Drosophila melanogaster Uncharacterized protein (Dmel\CG44014)

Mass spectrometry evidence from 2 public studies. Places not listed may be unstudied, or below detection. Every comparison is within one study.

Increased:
Lsp2 knockdown vs control [Drosophila melanogaster prepupae]: 1.5x (n=6)

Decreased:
P. entomophila infection (6 h) vs uninfected [dissected guts of adult male Drosophila melanogaster]: 1.5x (n=5)
P. entomophila infection (16 h) vs uninfected [dissected guts of adult male Drosophila melanogaster]: 2.3x (n=5)
P. entomophila infection (16 h) vs uninfected [dissected guts of adult female Drosophila melanogaster]: 3.6x (n=5)